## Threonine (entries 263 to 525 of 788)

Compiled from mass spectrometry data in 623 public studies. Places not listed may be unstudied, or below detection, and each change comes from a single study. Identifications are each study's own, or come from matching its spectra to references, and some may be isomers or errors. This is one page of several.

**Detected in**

- xenograft tumor (Homo sapiens with Mus musculus)  1 study
- cortical organoids (Homo sapiens)  1 study
- CD8 CAR-T cells (Homo sapiens)  1 study
- primary tumor (Homo sapiens)  1 study
- metastatic tumor (Homo sapiens)  1 study
- tear fluid (Homo sapiens)  1 study
- JHOC-5 cells (Homo sapiens)  1 study
- skin-derived cells (Homo sapiens)  1 study
- BT-474 cells (Homo sapiens)  1 study
- CAL-120 cells (Homo sapiens)  1 study
- HCC1806 cells (Homo sapiens)  1 study
- Hs 578T cells (Homo sapiens)  1 study
- SUM159PT cells (Homo sapiens)  1 study
- pulmonary artery smooth muscle cells (Homo sapiens)  1 study
- MDA-MB-453 cells (Homo sapiens)  1 study
- lymphoblastoid cells (Homo sapiens)  1 study
- iPSC-derived cardiomyocytes (Homo sapiens)  1 study
- lung tumor (Homo sapiens)  1 study
- T cells (Homo sapiens)  1 study
- MIA PaCa-2 cells (Homo sapiens)  1 study
- iPSC-derived microglia (Homo sapiens)  1 study
- red blood cells (Homo sapiens with Plasmodium falciparum)  1 study
- A375-VR cells (Homo sapiens)  1 study
- red blood cells (Homo sapiens with Babesia divergens)  1 study
- MCF10A cells (Homo sapiens)  1 study
- natural killer cells (Homo sapiens)  1 study
- IMR-90 cells (Homo sapiens)  1 study
- H1299 cells (Homo sapiens)  1 study
- A-498 cells (Homo sapiens)  1 study
- UMRC-2 cells (Homo sapiens)  1 study
- UMRC-6 cells (Homo sapiens)  1 study
- clear cell renal cell carcinoma (Homo sapiens)  1 study
- kidney (Homo sapiens)  1 study
- pancreas (Homo sapiens)  1 study
- right atrium (Homo sapiens)  1 study
- cerebral cortex (Homo sapiens)  1 study
- lymphoblastoid cell lines (Homo sapiens)  1 study
- iPSC-derived neural progenitor cells (Homo sapiens)  1 study
- 143B cells (Homo sapiens)  1 study
- 143B cells (Homo sapiens with Saccharomyces cerevisiae)  1 study
- NALM-6 cells (Homo sapiens)  1 study
- MDS-L cells (Homo sapiens)  1 study
- SEM cells from CNS (Homo sapiens)  1 study
- glioma stem cells (Homo sapiens)  1 study
- shoot (Hordeum vulgare)  1 study
- edible part (Lactuca sativa)  1 study
- seed (Lens culinaris)  1 study
- pupa (Megachile rotundata)  1 study
- brain (Mesocricetus auratus)  1 study
- juvenile (Metacarcinus magister)  1 study
- blood plasma (Mirounga angustirostris)  1 study
- cultured cells (Mortierella alpina)  1 study
- gut (Mus musculus)  1 study
- ileal contents (Mus musculus)  1 study
- epididymal white adipose tissue (Mus musculus)  1 study
- pre-B cells (Mus musculus)  1 study
- hindbrain (Mus musculus)  1 study
- YA95 lymphoma cells (Mus musculus)  1 study
- AGY571 cells (Mus musculus)  1 study
- feces (Mus musculus with Clostridia)  1 study
- glioblastoma neurospheres (Mus musculus)  1 study
- RAW264.7 cells (Mus musculus)  1 study
- RAW264.7 cells (Mus musculus with murine norovirus 1)  1 study
- heart left ventricle (Mus musculus)  1 study
- cecal contents (Mus musculus with Clostridioides difficile)  1 study
- blood serum (Mus musculus with Pseudomonas aeruginosa)  1 study
- tumor interstitial fluid (Mus musculus)  1 study
- C2C12 myoblasts (Mus musculus)  1 study
- feces (Mus musculus with Clostridium sporogenes)  1 study
- soft tissue sarcoma (Mus musculus)  1 study
- urine (Mus musculus with Clostridium sporogenes)  1 study
- cecal contents (Mus musculus with Bacteroides thetaiotaomicron with Clostridium sporogenes with Escherichia coli)  1 study
- cecal contents (Mus musculus with Bacteroides thetaiotaomicron with Clostridium sporogenes with Escherichia coli with Clostridioides difficile)  1 study
- cecal contents (Mus musculus with Bacteroides thetaiotaomicron)  1 study
- cecal contents (Mus musculus with Citrobacter portucalensis)  1 study
- feces (Mus musculus with Anaerostipes sp.)  1 study
- blood serum (Mus musculus with Bacteroides thetaiotaomicron with Collinsella aerofaciens with Eubacterium rectale with Parabacteroides distasonis with Edwardsiella tarda)  1 study
- blood serum (Mus musculus with Bacteroides thetaiotaomicron with Collinsella aerofaciens with Eubacterium rectale with Parabacteroides distasonis with Edwardsiella tarda with Clostridium sporogenes)  1 study
- blood serum (Mus musculus with Bacteroides thetaiotaomicron)  1 study
- blood serum (Mus musculus with Clostridium sporogenes)  1 study
- blood serum (Mus musculus with Anaerostipes sp.)  1 study
- blood serum (Mus musculus with Citrobacter portucalensis)  1 study
- urine (Mus musculus with Bacteroides thetaiotaomicron with Collinsella aerofaciens with Eubacterium rectale with Parabacteroides distasonis with Edwardsiella tarda)  1 study
- urine (Mus musculus with Bacteroides thetaiotaomicron with Collinsella aerofaciens with Eubacterium rectale with Parabacteroides distasonis with Edwardsiella tarda with Clostridium sporogenes)  1 study
- urine (Mus musculus with Citrobacter portucalensis)  1 study
- blood plasma (Mus musculus with Plasmodium chabaudi)  1 study
- podocytes (Mus musculus)  1 study
- retinal pigment epithelium (Mus musculus)  1 study
- macrophages (Mus musculus)  1 study
- macrophages (Mus musculus with Homo sapiens)  1 study
- peritoneal macrophages (Mus musculus with Homo sapiens)  1 study
- duodenum (Mus musculus)  1 study
- skeletal muscle (tibialis anterior) (Mus musculus)  1 study
- skeletal muscle (upper arm) (Mus musculus)  1 study
- 4T1 cells (Mus musculus)  1 study
- cecum (Mus musculus with Escherichia coli)  1 study
- hematopoietic stem and progenitor cells (Mus musculus)  1 study
- tumor-infiltrating neutrophils (Mus musculus)  1 study
- cecum (Mus musculus with microbial community)  1 study
- intestinal epithelial cells (Mus musculus)  1 study
- Fh1fl/fl cells (Mus musculus)  1 study
- Fh1-/- cells (Mus musculus)  1 study
- kidney epithelial cells (Mus musculus)  1 study
- subcutaneous adipose tissue (Mus musculus)  1 study
- mesenchymal stem cells (Mus musculus)  1 study
- alveolar macrophages (Mus musculus)  1 study
- spleen B cells (Mus musculus)  1 study
- lung airways (Mus musculus)  1 study
- microglia (Mus musculus)  1 study
- blood CD8+ T cells (Mus musculus)  1 study
- spleen and lymph node CD8+ T cells (Mus musculus)  1 study
- cecal contents (Mus musculus with Eggerthella lenta)  1 study
- large intestine contents (Mus musculus)  1 study
- large intestine contents (Mus musculus with Eggerthella lenta)  1 study
- small intestine contents (Mus musculus with Eggerthella lenta)  1 study
- dorsal vagal complex (Mus musculus)  1 study
- choroid plexus (Mus musculus)  1 study
- peripheral blood mononuclear cells (Mus musculus)  1 study
- spleen macrophages (Mus musculus)  1 study
- liver macrophages (Mus musculus)  1 study
- dorsal root ganglion (Mus musculus)  1 study
- cultured kidney cells (Mus musculus)  1 study
- fetal brain (Mus musculus)  1 study
- fetal heart (Mus musculus)  1 study
- fetal liver (Mus musculus)  1 study
- HY19636 cells (Mus musculus)  1 study
- MEL cells (Mus musculus)  1 study
- erythroid progenitor cells (Mus musculus)  1 study
- small intestine (Mus musculus)  1 study
- embryonic liver (Mus musculus)  1 study
- embryonic cerebrospinal fluid (Mus musculus)  1 study
- colon mucosa (Mus musculus)  1 study
- extraocular muscle (Mus musculus)  1 study
- CAR-T cells (Mus musculus)  1 study
- CD8 CAR-T cells (Mus musculus)  1 study
- bladder (Mus musculus)  1 study
- pancreas (Mus musculus)  1 study
- thymus (Mus musculus)  1 study
- tongue (Mus musculus)  1 study
- proximal small intestine contents (Mus musculus)  1 study
- mid small intestine contents (Mus musculus)  1 study
- distal small intestine contents (Mus musculus)  1 study
- amygdala (Mus musculus)  1 study
- feces (Mus musculus with Limosilactobacillus reuteri)  1 study
- bronchoalveolar lavage fluid (Mus musculus)  1 study
- bone marrow-derived macrophages (Mus musculus with Escherichia coli)  1 study
- cerebral cortex (Mus musculus)  1 study
- extensor digitorum longus muscle (Mus musculus)  1 study
- lung tumor-derived cell lines (Mus musculus)  1 study
- MPNST cell lines (Mus musculus)  1 study
- 3T3-L1 cells (Mus musculus)  1 study
- HY15549 cells (Mus musculus)  1 study
- natural killer cells (Mus musculus)  1 study
- astrocytes (Mus musculus)  1 study
- portal vein plasma (Mus musculus)  1 study
- small cell lung cancer cells (Mus musculus)  1 study
- edible part (Musa acuminata)  1 study
- cultured cells (Mycobacterium tuberculosis)  1 study
- cultured cells (Navicula perminuta)  1 study
- cultured cells (Nitzschia lecointei)  1 study
- edible part (Ocimum basilicum)  1 study
- leaf (Ocimum basilicum)  1 study
- blood serum (Oncorhynchus mykiss)  1 study
- skeletal muscle (Oryctolagus cuniculus)  1 study
- caryopsis (Oryza sativa)  1 study
- grain (Oryza sativa)  1 study
- whole plant (Oryza sativa)  1 study
- flag leaf (Oryza sativa)  1 study
- leaf (Oryza sativa)  1 study
- rumen fluid (Ovis aries)  1 study
- leaf (Panicum maximum)  1 study
- fruit (Phoenix dactylifera)  1 study
- cultured cells (Plasmodium falciparum)  1 study
- leaf (Populus tremula x Populus tremuloides)  1 study
- cultured cells (Porphyromonas gingivalis)  1 study
- cultured cells (Prochlorococcus marinus)  1 study
- cultured cells (Prochlorococcus marinus with Prochlorococcus phage P-SSP7)  1 study
- edible part (Prunus persica)  1 study
- acorn (Quercus ilex)  1 study
- leaf (Quercus ilex)  1 study
- root (Quercus ilex)  1 study
- brain (Rattus norvegicus)  1 study
- duodenum (Rattus norvegicus)  1 study
- ileum (Rattus norvegicus)  1 study
- placenta (Rattus norvegicus)  1 study
- kidney cortex (Rattus norvegicus)  1 study
- kidney outer medulla (Rattus norvegicus)  1 study
- urine (Rattus norvegicus)  1 study
- amniotic fluid (Rattus norvegicus)  1 study
- retina (Rattus norvegicus)  1 study
- renal medulla (Rattus norvegicus)  1 study
- cecum (Rattus norvegicus)  1 study
- H9c2 cells (Rattus norvegicus)  1 study
- esophageal epithelium (Rattus norvegicus)  1 study
- gastrocnemius muscle (Rattus norvegicus)  1 study
- kidney (Rattus norvegicus)  1 study
- lung (Rattus norvegicus)  1 study
- brown adipose tissue (Rattus norvegicus)  1 study
- white adipose tissue (Rattus norvegicus)  1 study
- cortex (Rattus norvegicus)  1 study
- hypothalamus (Rattus norvegicus)  1 study
- skeletal muscle (vastus lateralis) (Rattus norvegicus)  1 study
- adrenal gland (Rattus norvegicus)  1 study
- colon (Rattus norvegicus)  1 study
- spleen (Rattus norvegicus)  1 study
- ovary (Rattus norvegicus)  1 study
- small intestine (Rattus norvegicus)  1 study
- vena cava (Rattus norvegicus)  1 study
- cerebral cortex (Rattus norvegicus)  1 study
- mesenchymal stem cells (Rattus norvegicus)  1 study
- cultured cells (Salmonella enterica subsp. enterica serovar Typhimurium)  1 study
- adult female worms (Schistosoma mansoni)  1 study
- ovary (Solanum lycopersicum)  1 study
- seed (Solanum lycopersicum with Solanum pimpinellifolium)  1 study
- edible part (Solanum lycopersicum)  1 study
- fruit (Solanum lycopersicum)  1 study
- edible part (Solanum tuberosum)  1 study
- blood plasma (Sorex araneus)  1 study
- edible part (Spinacia oleracea)  1 study
- cultured cells (Streptococcus gordonii)  1 study
- cultured cells (Streptococcus oralis)  1 study
- feces (Sus scrofa)  1 study
- feces (Sus scrofa with Escherichia coli)  1 study
- liver (Sus scrofa)  1 study
- kidney perfusate (Sus scrofa)  1 study
- urine (Sus scrofa)  1 study
- cultured cells (Synechocystis sp. PCC 6803)  1 study
- blood plasma (Tamiasciurus hudsonicus)  1 study
- root (Thesium chinense)  1 study
- haustorium (Thesium chinense)  1 study
- cultured cells (Toxoplasma gondii)  1 study
- tachyzoites (Toxoplasma gondii)  1 study
- cultured cells (Trypanosoma brucei brucei)  1 study
- cultured cells (Veillonella parvula)  1 study
- seed (Vigna unguiculata)  1 study
- wine (Vitis vinifera)  1 study
- tadpole (Xenopus tropicalis)  1 study
- tail (Xenopus tropicalis)  1 study
- whole tadpole (Xenopus tropicalis)  1 study
- leaf (Zea mays with Cochliobolus heterostrophus)  1 study
- shoot (Zea mays)  1 study
- edible part (Zea mays)  1 study
- kernel (Zea mays)  1 study
- gut (microbial community with Mus musculus)  1 study
- small intestine contents (microbial community with Mus musculus)  1 study
- cecal contents (microbial community with Mus musculus)  1 study
- cecal microbiota (microbial community)  1 study
- open ocean surface seawater (microbial community)  1 study
- feces (microbial community with Canis lupus familiaris)  1 study
- coastal seawater (microbial community)  1 study
- seawater (microbial community)  1 study
- cultured cells (microbial community)  1 study
- surface seawater (microbial community)  1 study
- deep chlorophyll maximum (microbial community)  1 study
- oceanic water column (microbial community)  1 study

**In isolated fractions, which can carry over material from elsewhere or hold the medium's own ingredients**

- cultured cells, culture medium (Escherichia coli)  2 studies
- culture medium (Homo sapiens)  2 studies
- HL-1 cells, culture medium (Mus musculus)  2 studies
- culture medium (Mus musculus)  2 studies
- cultured cells, culture medium (Acinetobacter johnsonii)  1 study
- cultured cells, culture medium (Acinetobacter radioresistens)  1 study
- cultured cells, culture medium (Acutalibacter muris)  1 study
- cultured cells, culture medium (Akkermansia muciniphila)  1 study